# Metabolites identified in tomato fruit by C18 reversed-phase LC-MS/MS (positive mode)

Whole tomatoes (Solanum lycopersicum), bought as food, were extracted with ethanol and analysed by reversed-phase liquid chromatography with tandem mass spectrometry in positive ion mode. Compounds were named by matching their fragment spectra to reference libraries, so only a small subset of the fruit's metabolites is covered.

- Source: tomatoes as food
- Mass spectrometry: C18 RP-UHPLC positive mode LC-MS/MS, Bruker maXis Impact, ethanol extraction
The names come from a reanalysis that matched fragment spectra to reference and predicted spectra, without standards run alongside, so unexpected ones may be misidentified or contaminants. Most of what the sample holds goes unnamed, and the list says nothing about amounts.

- 12-Hydroxyjasmonic acid
- Chlorogenic acid
- Citric acid
- Phenylalanine
- Tomatidine
- Tryptophan

Tomatidine is the steroidal alkaloid aglycone of tomatine, the characteristic glycoalkaloid of tomato, and it may partly arise from breakdown of the glycoside during extraction or in the ion source. Chlorogenic acid is a major tomato phenolic, and 12-hydroxyjasmonic acid is a hydroxylated breakdown product of the plant hormone jasmonic acid. Citric acid is the main organic acid of tomato fruit. The aromatic amino acids phenylalanine and tryptophan are also detected.